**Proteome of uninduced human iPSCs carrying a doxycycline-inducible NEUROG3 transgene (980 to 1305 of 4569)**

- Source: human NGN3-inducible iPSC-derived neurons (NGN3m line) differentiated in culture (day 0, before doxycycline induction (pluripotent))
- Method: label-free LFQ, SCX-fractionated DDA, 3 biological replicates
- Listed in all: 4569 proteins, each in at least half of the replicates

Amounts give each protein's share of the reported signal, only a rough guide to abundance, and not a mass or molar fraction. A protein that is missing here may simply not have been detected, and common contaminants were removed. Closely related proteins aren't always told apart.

gene	protein name	share (ppm)	detected in
ELAC2	Zinc phosphodiesterase ELAC protein 2	150	3/3
ATAD3A	ATPase family AAA domain-containing protein 3A	150	3/3
SRM	Spermidine synthase	150	3/3
LSM3	U6 snRNA-associated Sm-like protein LSm3	150	3/3
PFKP	ATP-dependent 6-phosphofructokinase, platelet type	150	3/3
FTL	Ferritin light chain	150	3/3
DCTN2	Dynactin subunit 2	150	3/3
EIF3E	Eukaryotic translation initiation factor 3 subunit E	150	3/3
PSMD2	26S proteasome non-ATPase regulatory subunit 2	150	3/3
PFDN6	Prefoldin subunit 6	150	3/3
WDR12	Ribosome biogenesis protein WDR12	150	3/3
UGDH	UDP-glucose 6-dehydrogenase	150	3/3
GFPT1	Glutamine--fructose-6-phosphate aminotransferase [isomerizing] 1	150	3/3
FTSJ3	pre-rRNA 2'-O-ribose RNA methyltransferase FTSJ3	150	3/3
PDCD6IP	Programmed cell death 6-interacting protein	150	3/3
COPG1	Coatomer subunit gamma-1	150	3/3
MTREX	Exosome RNA helicase MTR4	150	3/3
LPCAT1	Lysophosphatidylcholine acyltransferase 1	150	3/3
TAGLN2	Transgelin-2	150	3/3
ARPC3	Actin-related protein 2/3 complex subunit 3	150	3/3
CHMP5	Charged multivesicular body protein 5	150	3/3
NOP2	28S rRNA (cytosine(4447)-C(5))-methyltransferase	150	3/3
CBR1	Carbonyl reductase [NADPH] 1	150	3/3
MTHFD1L	Monofunctional C1-tetrahydrofolate synthase, mitochondrial	150	3/3
KRT19	Keratin, type I cytoskeletal 19	150	3/3
CKAP5	Cytoskeleton-associated protein 5	150	3/3
QKI	KH domain-containing RNA-binding protein QKI	150	3/3
NDUFS1	NADH-ubiquinone oxidoreductase 75 kDa subunit, mitochondrial	150	3/3
MAGED2	Melanoma-associated antigen D2	150	3/3
COX4I1	Cytochrome c oxidase subunit 4 isoform 1, mitochondrial	150	3/3
VASP	Vasodilator-stimulated phosphoprotein	150	3/3
DYNC1I2	Cytoplasmic dynein 1 intermediate chain 2	150	3/3
PRRC2C	Protein PRRC2C	150	3/3
NOP10	H/ACA ribonucleoprotein complex subunit 3	150	3/3
TUBB3	Tubulin beta-3 chain	150	3/3
FASTKD5	FAST kinase domain-containing protein 5, mitochondrial	150	3/3
DYNC1LI1	Cytoplasmic dynein 1 light intermediate chain 1	150	3/3
ERLIN2	Erlin-2	150	3/3
ARPC1B	Actin-related protein 2/3 complex subunit 1B	150	3/3
COPA	Coatomer subunit alpha	150	3/3
CKAP4	Cytoskeleton-associated protein 4	150	3/3
HDLBP	Vigilin	140	3/3
YTHDF2	YTH domain-containing family protein 2	140	3/3
NUFIP2	FMR1-interacting protein NUFIP2	140	3/3
FARSB	Phenylalanine--tRNA ligase beta subunit	140	3/3
PTRHD1	Putative peptidyl-tRNA hydrolase PTRHD1	140	3/3
STAU1	Double-stranded RNA-binding protein Staufen homolog 1	140	3/3
HYPK	Huntingtin-interacting protein K	140	3/3
LRRC47	Leucine-rich repeat-containing protein 47	140	3/3
DYNLRB1	Dynein light chain roadblock-type 1	140	3/3
ECPAS	Proteasome adapter and scaffold protein ECM29	140	3/3
RAB10	Ras-related protein Rab-10	140	3/3
ACAT1	Acetyl-CoA acetyltransferase, mitochondrial	140	3/3
LAMP1	Lysosome-associated membrane glycoprotein 1	140	3/3
NSUN2	RNA cytosine C(5)-methyltransferase NSUN2	140	3/3
JUP	Junction plakoglobin	140	3/3
PSMD7	26S proteasome non-ATPase regulatory subunit 7	140	3/3
ZNF207	BUB3-interacting and GLEBS motif-containing protein ZNF207	140	3/3
MYO9B	Unconventional myosin-IXb	140	3/3
OGT	UDP-N-acetylglucosamine--peptide N-acetylglucosaminyltransferase 110 kDa subunit	140	3/3
VPS26A	Vacuolar protein sorting-associated protein 26A	140	3/3
SNAP23	Synaptosomal-associated protein 23	140	3/3
DPF2	Zinc finger protein ubi-d4	140	3/3
COPS4	COP9 signalosome complex subunit 4	140	3/3
MCTS1	Malignant T-cell-amplified sequence 1	140	3/3
ACP1	Low molecular weight phosphotyrosine protein phosphatase	140	3/3
OGA	Protein O-GlcNAcase	140	3/3
TBCB	Tubulin-folding cofactor B	140	3/3
GBA2	Non-lysosomal glucosylceramidase	140	2/3
SCP2	Sterol carrier protein 2	140	3/3
HADH	Hydroxyacyl-coenzyme A dehydrogenase, mitochondrial	140	3/3
PPIL3	Peptidyl-prolyl cis-trans isomerase-like 3	140	3/3
UPF1	Regulator of nonsense transcripts 1	140	3/3
BZW2	eIF5-mimic protein 1	140	3/3
ENOPH1	Enolase-phosphatase E1	140	3/3
ENO2	Gamma-enolase	140	3/3
MRPL21	Large ribosomal subunit protein bL21m	140	3/3
TMOD3	Tropomodulin-3	140	3/3
LARP1	La-related protein 1	140	3/3
RBBP7	Histone-binding protein RBBP7	140	3/3
TPD52	Tumor protein D52	140	3/3
GSTO1	Glutathione S-transferase omega-1	140	3/3
POU5F1	POU domain, class 5, transcription factor 1	140	3/3
UQCRFS1/UQCRFS1P1	Cytochrome b-c1 complex subunit Rieske, mitochondrial	140	3/3
GRSF1	G-rich sequence factor 1	140	3/3
CNBP	CCHC-type zinc finger nucleic acid binding protein	140	3/3
KTN1	Kinectin	140	3/3
PPP2R2A	Serine/threonine-protein phosphatase 2A 55 kDa regulatory subunit B alpha isoform	140	3/3
TNPO3	Transportin-3	140	3/3
DDX27	Probable ATP-dependent RNA helicase DDX27	140	3/3
RPS4Y1	Small ribosomal subunit protein eS4, Y isoform 1	140	3/3
FAM98B	Protein FAM98B	140	3/3
PAK1	Serine/threonine-protein kinase PAK 1	140	3/3
SMC3	Structural maintenance of chromosomes protein 3	140	3/3
RRP12	RRP12-like protein	140	3/3
PSMD14	26S proteasome non-ATPase regulatory subunit 14	140	3/3
PSMD13	26S proteasome non-ATPase regulatory subunit 13	140	3/3
MAT2B	Methionine adenosyltransferase 2 subunit beta	140	3/3
EIF5B	Eukaryotic translation initiation factor 5B	130	3/3
SLC25A13	Electrogenic aspartate/glutamate antiporter SLC25A13, mitochondrial	130	3/3
RBM25	RNA-binding protein 25	130	3/3
TIMM8A	Mitochondrial import inner membrane translocase subunit Tim8 A	130	3/3
PIN1	Peptidyl-prolyl cis-trans isomerase NIMA-interacting 1	130	3/3
SMNDC1	Survival of motor neuron-related-splicing factor 30	130	3/3
LMAN1	Protein ERGIC-53	130	3/3
CTNND1	Catenin delta-1	130	3/3
NQO2	Ribosyldihydronicotinamide dehydrogenase [quinone]	130	3/3
LMNB2	Lamin-B2	130	3/3
AIFM1	Apoptosis-inducing factor 1, mitochondrial	130	3/3
ZNF326	DBIRD complex subunit ZNF326	130	3/3
PAIP1	Polyadenylate-binding protein-interacting protein 1	130	3/3
EIF2A	Eukaryotic translation initiation factor 2A	130	3/3
GRPEL1	GrpE protein homolog 1, mitochondrial	130	3/3
GPC4	Glypican-4	130	3/3
HK2	Hexokinase-2	130	3/3
CD9	CD9 antigen	130	3/3
POR	NADPH--cytochrome P450 reductase	130	3/3
TIMM8B	Mitochondrial import inner membrane translocase subunit Tim8 B	130	3/3
HSPA14	Heat shock 70 kDa protein 14	130	3/3
SMC1A	Structural maintenance of chromosomes protein 1A	130	3/3
SSR4	Translocon-associated protein subunit delta	130	3/3
THOP1	Thimet oligopeptidase	130	3/3
ATP5ME	ATP synthase F(0) complex subunit e, mitochondrial	130	3/3
COPZ1	Coatomer subunit zeta-1	130	3/3
NDUFS4	NADH dehydrogenase [ubiquinone] iron-sulfur protein 4, mitochondrial	130	3/3
MIX23	Protein MIX23	130	3/3
ARHGAP1	Rho GTPase-activating protein 1	130	3/3
EIF3H	Eukaryotic translation initiation factor 3 subunit H	130	3/3
RNPEP	Aminopeptidase B	130	3/3
PCDH1	Protocadherin-1	130	3/3
SLC2A1	Solute carrier family 2, facilitated glucose transporter member 1	130	2/3
NAPA	Alpha-soluble NSF attachment protein	130	3/3
ATP6V1A	V-type proton ATPase catalytic subunit A	130	3/3
LUC7L3	Luc7-like protein 3	130	3/3
PITPNB	Phosphatidylinositol transfer protein beta isoform	130	3/3
TOMM5	Mitochondrial import receptor subunit TOM5 homolog	130	2/3
CTCF	Transcriptional repressor CTCF	130	3/3
RPA2	Replication protein A 32 kDa subunit	130	3/3
TK1	Thymidine kinase, cytosolic	130	3/3
SPAG7	Sperm-associated antigen 7	130	3/3
NAE1	NEDD8-activating enzyme E1 regulatory subunit	130	3/3
NPM3	Nucleoplasmin-3	130	3/3
ATP6V1G1	V-type proton ATPase subunit G 1	130	3/3
RFC4	Replication factor C subunit 4	130	3/3
RTN4	Reticulon-4	130	3/3
GPD2	Glycerol-3-phosphate dehydrogenase, mitochondrial	130	3/3
PRXL2A	Peroxiredoxin-like 2A	130	3/3
UGGT1	UDP-glucose:glycoprotein glucosyltransferase 1	130	3/3
POLR2B	DNA-directed RNA polymerase II subunit RPB2	130	3/3
GET3	ATPase GET3	130	3/3
TBCE	Tubulin-specific chaperone E	130	3/3
SEC13	Protein SEC13 homolog	130	3/3
TBRG4	FAST kinase domain-containing protein 4	130	3/3
RDH11	Retinol dehydrogenase 11	130	3/3
UTP18	U3 small nucleolar RNA-associated protein 18 homolog	130	3/3
UBE2V2	Ubiquitin-conjugating enzyme E2 variant 2	130	3/3
TRMT112	Multifunctional methyltransferase subunit TRM112-like protein	130	3/3
SH3GL1	Endophilin-A2	130	3/3
CTNNBL1	Beta-catenin-like protein 1	130	3/3
GNPDA1	Glucosamine-6-phosphate deaminase 1	130	3/3
SMU1	WD40 repeat-containing protein SMU1	130	3/3
TXNRD1	Thioredoxin reductase 1, cytoplasmic	130	3/3
LAMTOR5	Ragulator complex protein LAMTOR5	130	3/3
GDI1	Rab GDP dissociation inhibitor alpha	130	3/3
CZIB	CXXC motif containing zinc binding protein	130	3/3
SLC16A1	Monocarboxylate transporter 1	130	3/3
HSBP1	Heat shock factor-binding protein 1	130	3/3
ENY2	Transcription and mRNA export factor ENY2	130	3/3
XRCC1	DNA repair protein XRCC1	130	3/3
S100A13	Protein S100-A13	130	3/3
TIMM50	Mitochondrial import inner membrane translocase subunit TIM50	130	3/3
SEC63	Translocation protein SEC63 homolog	130	3/3
TFG	Protein TFG	120	3/3
PRMT5	Protein arginine N-methyltransferase 5	120	3/3
BZW1	eIF5-mimic protein 2	120	3/3
EIF3J	Eukaryotic translation initiation factor 3 subunit J	120	3/3
PCMT1	Protein-L-isoaspartate(D-aspartate) O-methyltransferase	120	3/3
RAE1	mRNA export factor RAE1	120	3/3
COX6B1	Cytochrome c oxidase subunit 6B1	120	3/3
SRPK1	SRSF protein kinase 1	120	3/3
SNX5	Sorting nexin-5	120	3/3
GOLPH3	Golgi phosphoprotein 3	120	3/3
PFN2	Profilin	120	3/3
SEC23B	Protein transport protein Sec23B	120	3/3
MAP1LC3B/MAP1LC3B2	Microtubule-associated protein 1 light chain 3 beta	120	3/3
KIF5C	Kinesin heavy chain isoform 5C	120	3/3
RO60	RNA-binding protein RO60	120	3/3
ZYX	Zyxin	120	3/3
SAFB2	Scaffold attachment factor B2	120	3/3
VRTN	Vertnin	120	3/3
ACACA	Acetyl-CoA carboxylase 1	120	3/3
INTS7	Integrator complex subunit 7	120	3/3
NAA15	N-alpha-acetyltransferase 15, NatA auxiliary subunit	120	3/3
SAP18	Histone deacetylase complex subunit SAP18	120	3/3
PPIF	Peptidyl-prolyl cis-trans isomerase F, mitochondrial	120	3/3
HEATR1	HEAT repeat-containing protein 1	120	3/3
TIA1	Cytotoxic granule associated RNA binding protein TIA1	120	3/3
SMARCB1	SWI/SNF-related matrix-associated actin-dependent regulator of chromatin subfamily B member 1	120	3/3
APMAP	Adipocyte plasma membrane-associated protein	120	3/3
RAB18	Ras-related protein Rab-18	120	3/3
UBE2E2/UBE2E3	Ubiquitin-conjugating enzyme E2 E2	120	3/3
PYCR2	Pyrroline-5-carboxylate reductase 2	120	3/3
ASCC1	Activating signal cointegrator 1 complex subunit 1	120	3/3
PAK2	Serine/threonine-protein kinase PAK 2	120	3/3
WDHD1	WD repeat and HMG-box DNA-binding protein 1	120	3/3
GJA1	Gap junction alpha-1 protein	120	3/3
USP7	Ubiquitin carboxyl-terminal hydrolase 7	120	3/3
PLAA	Phospholipase A-2-activating protein	120	3/3
FIP1L1	Pre-mRNA 3'-end-processing factor FIP1	120	3/3
FARSA	Phenylalanine--tRNA ligase alpha subunit	120	3/3
ADSL	Adenylosuccinate lyase	120	3/3
PSPH	Phosphoserine phosphatase	120	3/3
ZC3H15	Zinc finger CCCH domain-containing protein 15	120	3/3
PRPS1	Ribose-phosphate pyrophosphokinase 1	120	3/3
FKBP2	Peptidyl-prolyl cis-trans isomerase FKBP2	120	3/3
ATL3	Atlastin-3	120	3/3
AK4	Adenylate kinase 4, mitochondrial	120	3/3
TBCA	Tubulin-specific chaperone A	120	3/3
CHLSN	Protein cholesin	120	3/3
SQLE	Squalene monooxygenase	120	3/3
ADNP	Activity-dependent neuroprotector homeobox protein	120	3/3
TRMT10C	tRNA methyltransferase 10 homolog C	120	3/3
PPP1R12A	Protein phosphatase 1 regulatory subunit 12A	120	3/3
HARS1	Histidine--tRNA ligase, cytoplasmic	120	3/3
ALDH1A1	Aldehyde dehydrogenase 1A1	120	2/3
CHERP	Calcium homeostasis endoplasmic reticulum protein	120	3/3
TP53BP1	TP53-binding protein 1	120	3/3
MRPS25	Small ribosomal subunit protein mS25	120	3/3
NMT1	Glycylpeptide N-tetradecanoyltransferase 1	120	3/3
PGLS	6-phosphogluconolactonase	120	3/3
SRSF10	Serine/arginine-rich splicing factor 10	120	3/3
PRIM1	DNA primase small subunit	120	3/3
LPP	Lipoma-preferred partner	120	3/3
AP1B1	AP-1 complex subunit beta-1	120	3/3
GPX4	Phospholipid hydroperoxide glutathione peroxidase GPX4	120	3/3
QRICH1	Transcriptional regulator QRICH1	120	3/3
ESRP1	Epithelial splicing regulatory protein 1	120	3/3
NUCB1	Nucleobindin-1	120	3/3
NOLC1	Nucleolar and coiled-body phosphoprotein 1	120	3/3
TIAL1	Nucleolysin TIAR	120	3/3
MRPS6	Small ribosomal subunit protein bS6m	120	2/3
CPSF3	Cleavage and polyadenylation specificity factor subunit 3	120	3/3
POLR2E	DNA-directed RNA polymerases I, II, and III subunit RPABC1	120	3/3
CAPN1	Calpain-1 catalytic subunit	120	3/3
RAB43	Ras-related protein Rab-43	120	3/3
CYB5A	Cytochrome b5	120	3/3
CEBPZ	CCAAT/enhancer-binding protein zeta	120	3/3
THOC3	THO complex subunit 3	120	3/3
SRPRB	Signal recognition particle receptor subunit beta	120	3/3
BAX	Apoptosis regulator BAX	120	3/3
NUMA1	Nuclear mitotic apparatus protein 1	120	3/3
RABGGTA	Geranylgeranyl transferase type-2 subunit alpha	120	3/3
ADD1	Alpha-adducin	120	3/3
DNMT3A	DNA (cytosine-5)-methyltransferase 3A	120	3/3
CEP192	Centrosomal protein of 192 kDa	120	3/3
SLTM	SAFB-like transcription modulator	120	3/3
NDUFV1	NADH dehydrogenase [ubiquinone] flavoprotein 1, mitochondrial	120	3/3
FAM98A	Protein FAM98A	120	3/3
DNAJB11	DnaJ homolog subfamily B member 11	120	3/3
VPS4A	Vacuolar protein sorting-associated protein 4A	120	3/3
GNPNAT1	Glucosamine 6-phosphate N-acetyltransferase	120	3/3
CRTAP	Cartilage-associated protein	120	3/3
BMS1	Ribosome biogenesis protein BMS1 homolog	120	3/3
WBP11	WW domain-binding protein 11	110	3/3
AGK	Acylglycerol kinase, mitochondrial	110	3/3
NUP50	Nuclear pore complex protein Nup50	110	3/3
GFM1	Elongation factor G, mitochondrial	110	3/3
MRPL15	Large ribosomal subunit protein uL15m	110	3/3
DDX23	Probable ATP-dependent RNA helicase DDX23	110	3/3
NSA2	Ribosome biogenesis protein NSA2 homolog	110	3/3
HEXB	Beta-hexosaminidase subunit beta	110	3/3
PRPF4	U4/U6 small nuclear ribonucleoprotein Prp4	110	3/3
CPVL	Probable serine carboxypeptidase CPVL	110	3/3
RPF2	Ribosome production factor 2 homolog	110	3/3
WDR5	WD repeat-containing protein 5	110	3/3
OPA1	Dynamin-like GTPase OPA1, mitochondrial	110	3/3
COPS5	COP9 signalosome complex subunit 5	110	3/3
GON4L	GON-4-like protein	110	3/3
SCAMP1	Secretory carrier-associated membrane protein 1	110	3/3
TXN2	Thioredoxin, mitochondrial	110	3/3
POLR3A	DNA-directed RNA polymerase III subunit RPC1	110	3/3
COPB2	Coatomer subunit beta'	110	3/3
LSM14B	Protein LSM14 homolog B	110	3/3
PPIH	Peptidyl-prolyl cis-trans isomerase H	110	3/3
EIF2B3	Translation initiation factor eIF2B subunit gamma	110	3/3
OGDH	2-oxoglutarate dehydrogenase complex component E1	110	3/3
CASP3	Caspase-3	110	3/3
PRPF6	Pre-mRNA-processing factor 6	110	3/3
TSN	Translin	110	3/3
SDAD1	Protein SDA1 homolog	110	3/3
TJP1	Tight junction protein 1	110	3/3
SKIC8	Superkiller complex protein 8	110	3/3
UTP15	U3 small nucleolar RNA-associated protein 15 homolog	110	3/3
CELF1	CUGBP Elav-like family member 1	110	3/3
ENSA	Alpha-endosulfine	110	3/3
MRPS22	Small ribosomal subunit protein mS22	110	3/3
RAC1	Ras-related C3 botulinum toxin substrate 1	110	3/3
CCNB1	G2/mitotic-specific cyclin-B1	110	3/3
THYN1	Thymocyte nuclear protein 1	110	3/3
PEPD	Xaa-Pro dipeptidase	110	3/3
HUWE1	E3 ubiquitin-protein ligase HUWE1	110	3/3
EXOSC3	Exosome complex component RRP40	110	3/3
DNMT1	DNA (cytosine-5)-methyltransferase 1	110	3/3
MCMBP	Mini-chromosome maintenance complex-binding protein	110	3/3
NRAS	GTPase NRas	110	3/3
TMED10	Transmembrane emp24 domain-containing protein 10	110	3/3
ARF5	ADP-ribosylation factor 5	110	3/3
SEPTIN11	Septin-11	110	3/3
CXADR	Coxsackievirus and adenovirus receptor	110	3/3
USO1	General vesicular transport factor p115	110	3/3
WDR62	WD repeat-containing protein 62	110	3/3
PAFAH1B2	Platelet-activating factor acetylhydrolase IB subunit alpha2	110	3/3
DYNLL2	Dynein light chain 2, cytoplasmic	110	3/3
NAA10	N-alpha-acetyltransferase 10	110	3/3
ISOC1	Isochorismatase domain-containing protein 1	110	3/3
PTBP2	Polypyrimidine tract-binding protein 2	110	3/3
USP5	Ubiquitin carboxyl-terminal hydrolase 5	110	3/3
DNAJC9	DnaJ homolog subfamily C member 9	110	3/3
LSM14A	Protein LSM14 homolog A	110	3/3
GSN	Gelsolin	110	3/3
SNRNP40	U5 small nuclear ribonucleoprotein 40 kDa protein	110	3/3
MTA2	Metastasis-associated protein MTA2	110	3/3
HAT1	Histone acetyltransferase type B catalytic subunit	110	3/3
SDHA	Succinate dehydrogenase [ubiquinone] flavoprotein subunit, mitochondrial	110	3/3
DDX24	ATP-dependent RNA helicase DDX24	110	3/3
NIP7	60S ribosome subunit biogenesis protein NIP7 homolog	110	3/3